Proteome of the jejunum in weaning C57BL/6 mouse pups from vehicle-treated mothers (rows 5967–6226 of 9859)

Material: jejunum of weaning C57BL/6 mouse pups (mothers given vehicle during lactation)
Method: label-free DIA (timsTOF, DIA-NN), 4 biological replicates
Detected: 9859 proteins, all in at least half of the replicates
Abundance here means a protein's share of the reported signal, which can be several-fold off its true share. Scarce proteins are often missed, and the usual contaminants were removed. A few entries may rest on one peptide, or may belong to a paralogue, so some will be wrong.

Sike1 Suppressor of IKBKE 1: 14 ppm
Mettl27 Methyltransferase like 27: 14 ppm
Arrb2 Beta-arrestin-2: 14 ppm
Slc51a Organic solute transporter subunit alpha: 14 ppm
Pnpla8 Calcium-independent phospholipase A2-gamma: 14 ppm
Map1a Microtubule-associated protein 1A: 14 ppm
Rps19bp1 Active regulator of SIRT1: 14 ppm
S100a16 Protein S100-A16: 14 ppm
Mmtag2 Multiple myeloma tumor-associated protein 2 homolog: 14 ppm
RO60 RNA-binding protein Ro60: 14 ppm
Leng8 Leukocyte receptor cluster member 8 homolog: 14 ppm
Dctd Deoxycytidylate deaminase: 14 ppm
Lyz2 Lysozyme C-2: 14 ppm
Naip2 Baculoviral IAP repeat-containing protein 1b: 14 ppm
Cplx2 Complexin-2: 14 ppm
P2rx7 P2X purinoceptor 7: 14 ppm
Ccdc90b Coiled-coil domain-containing protein 90B, mitochondrial: 14 ppm
Pcgf2 Polycomb group RING finger protein 2: 14 ppm
Ppcdc Phosphopantothenoylcysteine decarboxylase: 14 ppm
Tyk2 Non-receptor tyrosine-protein kinase TYK2: 14 ppm
Abt1 Activator of basal transcription 1: 14 ppm
Scml4 Sex comb on midleg-like protein 4: 14 ppm
Kif16b Kinesin-like protein KIF16B: 14 ppm
Znf768 Zinc finger protein 768: 14 ppm
Secisbp2l Selenocysteine insertion sequence-binding protein 2-like: 14 ppm
Tram1 Translocating chain-associated membrane protein 1: 14 ppm
Becn1 Beclin-1: 14 ppm
Ubr7 Putative E3 ubiquitin-protein ligase UBR7: 14 ppm
Cd9 CD9 antigen: 14 ppm
Hid1 Protein HID1: 14 ppm
Tox4 TOX high mobility group box family member 4: 14 ppm
Ccdc88c Protein Daple: 14 ppm
Ankrd46 Ankyrin repeat domain-containing protein 46: 14 ppm
COA4 Cytochrome c oxidase assembly factor 4 homolog, mitochondrial: 14 ppm
Slc22a27 Solute carrier family 22 member 27: 14 ppm, found in 3 of 4
Meis1 Homeobox protein Meis1: 14 ppm
Csf1r Macrophage colony-stimulating factor 1 receptor: 14 ppm
Arhgef26 Rho guanine nucleotide exchange factor 26: 14 ppm
Shroom2 Protein Shroom2: 14 ppm
Tbxas1 Thromboxane-A synthase: 14 ppm
Adgrg1 Adhesion G-protein coupled receptor G1: 14 ppm
Appl2 DCC-interacting protein 13-beta: 14 ppm
Pip4k2a Phosphatidylinositol 5-phosphate 4-kinase type-2 alpha: 14 ppm
Tbc1d5 TBC1 domain family member 5: 14 ppm
Pald1 Paladin: 14 ppm
Arih2 E3 ubiquitin-protein ligase ARIH2: 14 ppm
Sdc1 Syndecan-1: 14 ppm, found in 3 of 4
Tmem238 Transmembrane protein 238: 14 ppm
Ttc9c Tetratricopeptide repeat protein 9C: 14 ppm
Cryz Quinone oxidoreductase: 14 ppm
Acad12 Acyl-Coenzyme A dehydrogenase family, member 12: 14 ppm
Ahsa2 Activator of 90 kDa heat shock protein ATPase homolog 2: 14 ppm
Arl14ep ARL14 effector protein: 14 ppm
Adat3 Probable inactive tRNA-specific adenosine deaminase-like protein 3: 14 ppm
Pusl1 tRNA pseudouridine synthase-like 1: 14 ppm
Cstf2t Cleavage stimulation factor subunit 2 tau variant: 14 ppm
Rbbp6 E3 ubiquitin-protein ligase RBBP6: 14 ppm
Gcnt3 Beta-1,3-galactosyl-O-glycosyl-glycoprotein beta-1,6-N-acetylglucosaminyltransferase 3: 14 ppm
Vps18 Vacuolar protein sorting-associated protein 18 homolog: 14 ppm
Ighv6-3 Immunoglobulin heavy variable 6-3: 14 ppm, found in 3 of 4
Suv39h1 Histone-lysine N-methyltransferase SUV39H1: 14 ppm
Arhgef18 Rho guanine nucleotide exchange factor 18: 14 ppm
Mroh1 Maestro heat-like repeat-containing protein family member 1: 14 ppm
Cpeb4 Cytoplasmic polyadenylation element-binding protein 4: 14 ppm
Terf2ip Telomeric repeat-binding factor 2-interacting protein 1: 13 ppm
Dock2 Dedicator of cytokinesis protein 2: 13 ppm
Cep55 Centrosomal protein of 55 kDa: 13 ppm
Igkv12-44 Immunoglobulin kappa variable 12-44: 13 ppm
Smim8 Small integral membrane protein 8: 13 ppm
Zdhhc3 Palmitoyltransferase ZDHHC3: 13 ppm
Rcc1l RCC1-like G exchanging factor-like protein: 13 ppm
Zc3hav1l Zinc finger CCCH-type antiviral protein 1-like: 13 ppm, found in 3 of 4
Mcee Methylmalonyl-CoA epimerase, mitochondrial: 13 ppm
Mcl1 Induced myeloid leukemia cell differentiation protein Mcl-1 homolog: 13 ppm
Plin4 Perilipin-4: 13 ppm
Mbd1 Methyl-CpG-binding domain protein 1: 13 ppm
Papolg Poly(A) polymerase gamma: 13 ppm, found in 3 of 4
Tprn Taperin: 13 ppm
Ubr1 E3 ubiquitin-protein ligase UBR1: 13 ppm
Ube2s Ubiquitin-conjugating enzyme E2 S: 13 ppm
Rab13 Ras-related protein Rab-13: 13 ppm
Med22 Mediator of RNA polymerase II transcription subunit 22: 13 ppm
Zfc3h1 Zinc finger, C3H1-type containing: 13 ppm
Itgal Integrin alpha-L: 13 ppm
Kdm5a Lysine-specific demethylase 5A: 13 ppm
Unc93b1 Protein unc-93 homolog B1: 13 ppm
Med20 Mediator of RNA polymerase II transcription subunit 20: 13 ppm
Slc35a2 UDP-galactose translocator: 13 ppm, found in 3 of 4
Pacs1 Phosphofurin acidic cluster sorting protein 1: 13 ppm
Dhrs13 Dehydrogenase/reductase SDR family member 13: 13 ppm
Rbck1 RanBP-type and C3HC4-type zinc finger-containing protein 1: 13 ppm
Slc5a11 Sodium/myo-inositol cotransporter 2: 13 ppm
Mgat5 Alpha-1,6-mannosylglycoprotein 6-beta-N-acetylglucosaminyltransferase A: 13 ppm
Spc24 Kinetochore protein Spc24: 13 ppm
AW551984 von Willebrand factor A domain-containing protein 5A: 13 ppm
Gps2 G protein pathway suppressor 2: 13 ppm
Ptpn12 Tyrosine-protein phosphatase non-receptor type 12: 13 ppm
Slco2b1 Solute carrier organic anion transporter family member 2B1: 13 ppm
Cyp2j9 unspecific monooxygenase: 13 ppm
Plekhh3 Pleckstrin homology domain-containing family H member 3: 13 ppm
Pogz Pogo transposable element with ZNF domain: 13 ppm
Pik3ca Phosphatidylinositol 4,5-bisphosphate 3-kinase catalytic subunit alpha isoform: 13 ppm
Tarbp1 tRNA (guanosine(18)-2'-O)-methyltransferase TARBP1: 13 ppm
Iqgap3 IQ motif containing GTPase activating protein 3: 13 ppm
Dclk1 Serine/threonine-protein kinase DCLK1: 13 ppm
Stn1 CST complex subunit STN1: 13 ppm
Ccm2 Cerebral cavernous malformations protein 2 homolog: 13 ppm
Flvcr1 Choline/ethanolamine transporter FLVCR1: 13 ppm
Zswim8 Zinc finger SWIM domain-containing protein 8: 13 ppm
Arl6ip4 ADP-ribosylation factor-like protein 6-interacting protein 4: 13 ppm
Aplp2 Amyloid beta precursor like protein 2: 13 ppm
Met Hepatocyte growth factor receptor: 13 ppm
Ccnk Cyclin-K: 13 ppm
Grtp1 Growth hormone-regulated TBC protein 1: 13 ppm
Actr8 Actin-related protein 8: 13 ppm
Gdpd2 Glycerophosphoinositol inositolphosphodiesterase GDPD2: 13 ppm
Mtrf1l Peptide chain release factor 1-like, mitochondrial: 13 ppm
Wipi1 WD repeat domain phosphoinositide-interacting protein 1: 13 ppm
Cdc42ep1 Cdc42 effector protein 1: 13 ppm
Slc12a4 Solute carrier family 12 member 4: 13 ppm
Ggcx Vitamin K-dependent gamma-carboxylase: 13 ppm
Ccdc102a Coiled-coil domain-containing protein 102A: 13 ppm
Loxl1 Lysyl oxidase homolog 1: 13 ppm
Srgap2 SLIT-ROBO Rho GTPase-activating protein 2: 13 ppm
Ep400 E1A-binding protein p400: 13 ppm
Trim11 E3 ubiquitin-protein ligase TRIM11: 13 ppm
Dapp1 Dual adapter for phosphotyrosine and 3-phosphotyrosine and 3-phosphoinositide: 13 ppm
Dcp1a mRNA-decapping enzyme 1A: 13 ppm
Nfyc Nuclear transcription factor Y subunit gamma: 13 ppm
Rabepk Rab9 effector protein with kelch motifs: 13 ppm
Npr2 Atrial natriuretic peptide receptor 2: 13 ppm
F9 Coagulation factor IX: 13 ppm
Ing5 Inhibitor of growth protein 5: 13 ppm
2700097O09Rik RIKEN cDNA 2700097O09 gene: 13 ppm
C1qb Complement C1q subcomponent subunit B: 13 ppm
Nme7 Nucleoside diphosphate kinase homolog 7: 13 ppm
Etnk1 Ethanolamine kinase 1: 13 ppm
Kif1c Kinesin-like protein KIF1C: 13 ppm
Tmem135 Transmembrane protein 135: 13 ppm
Usp34 Ubiquitin carboxyl-terminal hydrolase 34: 13 ppm
Mllt1 Btk-PH-domain binding protein: 13 ppm
Pmf1 Polyamine-modulated factor 1: 13 ppm
Osbpl11 Oxysterol-binding protein-related protein 11: 13 ppm
Tmem242 Transmembrane protein 242: 13 ppm
Pptc7 Protein phosphatase PTC7 homolog: 13 ppm
Rassf2 Ras association domain-containing protein 2: 13 ppm
Igsf3 Immunoglobulin superfamily member 3: 13 ppm
Bptf Bromodomain PHD finger transcription factor: 13 ppm
Asap2 Arf-GAP with SH3 domain, ANK repeat and PH domain-containing protein 2: 13 ppm
Tle5 TLE family member 5: 13 ppm
Poglut2 Protein O-glucosyltransferase 2: 13 ppm
Cep170b Centrosomal protein of 170 kDa protein B: 13 ppm
Pgm2l1 Glucose 1,6-bisphosphate synthase: 13 ppm
Rtf2 Replication termination factor 2: 13 ppm
Taf10 Transcription initiation factor TFIID subunit 10: 13 ppm
Ralbp1 RalA-binding protein 1: 13 ppm
Meaf6 Chromatin modification-related protein MEAF6: 13 ppm
D17h6s53e Uncharacterized protein C6orf47 homolog: 13 ppm
Cldn2 Claudin-2: 13 ppm
Nos3 Nitric oxide synthase 3: 13 ppm
Sec14l1 SEC14-like protein 1: 13 ppm
Zmynd11 Zinc finger MYND domain-containing protein 11: 13 ppm
Rwdd2b RWD domain-containing protein 2B: 13 ppm
Pcmtd2 Protein-L-isoaspartate O-methyltransferase domain-containing protein 2: 13 ppm
Arg1 Arginase-1: 13 ppm
Pex1 Peroxisomal ATPase PEX1: 13 ppm
Apc Adenomatous polyposis coli protein: 13 ppm
Cbln4 Cerebellin-4: 13 ppm
Mpv17 Mitochondrial inner membrane protein Mpv17: 13 ppm
Adgre1 Adhesion G protein-coupled receptor E1: 13 ppm
Hpd 4-hydroxyphenylpyruvate dioxygenase: 13 ppm
Urm1 Ubiquitin-related modifier 1: 13 ppm
Atf7ip Activating transcription factor 7-interacting protein 1: 13 ppm
Zfp871 Zinc finger protein 871: 13 ppm
Unc5cl UNC5C-like protein: 13 ppm
Dhx35 Probable ATP-dependent RNA helicase DHX35: 13 ppm
Ptpre Receptor-type tyrosine-protein phosphatase epsilon: 13 ppm
Pdrg1 p53 and DNA damage-regulated protein 1: 13 ppm
Ino80c INO80 complex subunit C: 13 ppm
Mapt Microtubule-associated protein tau: 13 ppm
Hax1 HCLS1-associated protein X-1: 13 ppm
Galnt10 Polypeptide N-acetylgalactosaminyltransferase 10: 13 ppm
Fchsd2 F-BAR and double SH3 domains protein 2: 13 ppm
Kifbp KIF-binding protein: 13 ppm
Prkdc DNA-dependent protein kinase catalytic subunit: 13 ppm
Hmmr Hyaluronan mediated motility receptor: 13 ppm
Brpf1 Peregrin: 13 ppm
Shcbp1 SHC SH2 domain-binding protein 1: 13 ppm
Dennd1b DENN domain-containing protein 1B: 13 ppm
Npnt Nephronectin: 13 ppm
Rfx3 Transcription factor RFX3: 13 ppm
Eya3 Protein phosphatase EYA3: 13 ppm
Hmbox1 Homeobox-containing protein 1: 13 ppm
Rrm2 Ribonucleoside-diphosphate reductase subunit M2: 13 ppm
Ttc19 Tetratricopeptide repeat protein 19, mitochondrial: 13 ppm
Trdmt1 tRNA (cytosine(38)-C(5))-methyltransferase: 13 ppm
Naa16 N-alpha-acetyltransferase 16, NatA auxiliary subunit: 13 ppm
Zbtb20 Zinc finger and BTB domain-containing protein 20: 13 ppm
Bsdc1 BSD domain-containing protein 1: 13 ppm
Serpinf1 Pigment epithelium-derived factor: 13 ppm
Pex26 Peroxisome assembly protein 26: 13 ppm
Rhod Rho-related GTP-binding protein RhoD: 13 ppm
E2f4 Transcription factor E2F4: 13 ppm
Ighv1-31 Immunoglobulin heavy variable 1-31: 13 ppm
Sema4g Semaphorin-4G: 13 ppm
Serpinb6b NK13: 13 ppm
Polr2d DNA-directed RNA polymerase II subunit RPB4: 13 ppm
Itfg2 KICSTOR complex protein ITFG2: 13 ppm
Whr1 Winged helix repair factor 1: 13 ppm
Evpl Envoplakin: 13 ppm
Setd1b Histone-lysine N-methyltransferase SETD1B: 13 ppm
Sipa1l1 Signal-induced proliferation-associated 1-like protein 1: 13 ppm
Rrn3 RNA polymerase I-specific transcription initiation factor RRN3: 13 ppm
Fam118b Protein FAM118B: 13 ppm
Sh3gl2 Endophilin-A1: 13 ppm
Dhps Deoxyhypusine synthase: 13 ppm
Pyroxd1 Pyridine nucleotide-disulfide oxidoreductase domain-containing protein 1: 13 ppm
Atp2c1 Calcium-transporting ATPase type 2C member 1: 13 ppm
Rassf6 Ras association domain-containing protein 6: 13 ppm
Wdr7 WD repeat-containing protein 7: 13 ppm
Cdk13 Cyclin-dependent kinase 13: 13 ppm
Slc2a3 Solute carrier family 2, facilitated glucose transporter member 3: 13 ppm
Ifrd1 Interferon-related developmental regulator 1: 13 ppm
Gpr39 G-protein coupled receptor 39: 13 ppm
Fam13a Protein FAM13A: 13 ppm
Hspb7 Heat shock protein beta-7: 13 ppm
Tex2 Testis-expressed protein 2: 13 ppm
Chd7 Chromodomain-helicase-DNA-binding protein 7: 13 ppm
Prepl Prolyl endopeptidase-like: 13 ppm
Popdc1 Popeye domain-containing protein 1: 13 ppm
Tle3 Transducin-like enhancer protein 3: 13 ppm
Epg5 Ectopic P granules protein 5 homolog: 13 ppm
Tmem63b Mechanosensitive cation channel TMEM63B: 13 ppm
Metap1d Methionine aminopeptidase 1D, mitochondrial: 13 ppm
Ube3b Ubiquitin-protein ligase E3B: 13 ppm
Dna2 DNA replication ATP-dependent helicase/nuclease DNA2: 13 ppm
Hsd17b6 17-beta-hydroxysteroid dehydrogenase type 6: 13 ppm
Ppfibp2 Liprin-beta-2: 13 ppm
Pank4 4'-phosphopantetheine phosphatase: 13 ppm
Pgpep1 Pyroglutamyl-peptidase 1: 13 ppm
Eef1akmt2 EEF1A lysine methyltransferase 2: 13 ppm
Dmac1 Distal membrane-arm assembly complex protein 1: 13 ppm, found in 3 of 4
Dap Death-associated protein 1: 13 ppm
Znf219 Zinc finger protein 219: 13 ppm
Prpf18 Pre-mRNA-splicing factor 18: 13 ppm
Thap12 52 kDa repressor of the inhibitor of the protein kinase: 13 ppm
Gamt Guanidinoacetate N-methyltransferase: 13 ppm
Eml3 Echinoderm microtubule-associated protein-like 3: 13 ppm
Mcur1 Mitochondrial calcium uniporter regulator 1: 13 ppm
Vps37a Vacuolar protein sorting-associated protein 37A: 13 ppm
Lrch4 Leucine-rich repeat and calponin homology domain-containing protein 4: 13 ppm
Ikbkg NF-kappa-B essential modulator: 13 ppm
Bin2 Bridging integrator 2: 13 ppm
Pan3 PAN2-PAN3 deadenylation complex subunit Pan3: 13 ppm
Paqr4 Progestin and adipoQ receptor family member 4: 13 ppm
Card11 Caspase recruitment domain-containing protein 11: 13 ppm
Sgf29 SAGA-associated factor 29: 13 ppm
Gpr89 Golgi pH regulator: 13 ppm
Mphosph10 U3 small nucleolar ribonucleoprotein protein MPP10: 13 ppm
Adap2 Arf-GAP with dual PH domain-containing protein 2: 13 ppm